# SHCBP1 (SHC binding and spindle associated 1) in Chlorocebus sabaeus [A0A0D9QZU6]

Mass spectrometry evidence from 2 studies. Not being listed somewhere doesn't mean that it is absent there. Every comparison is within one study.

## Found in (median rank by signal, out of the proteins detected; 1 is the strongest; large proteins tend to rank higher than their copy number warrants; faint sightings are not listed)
• COS-7 cells — #3200 of 7900 (1 study)
• Vero E6 cells — #3500 of 6100 (1 study)
• Vero E6 cells (Chlorocebus sabaeus with Severe acute respiratory syndrome coronavirus 2) — #4200 of 6100 (1 study)

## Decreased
• Vero E6 African green monkey kidney cells | SARS-CoV-2 infection (24 h) vs mock | 1.5x (n=3)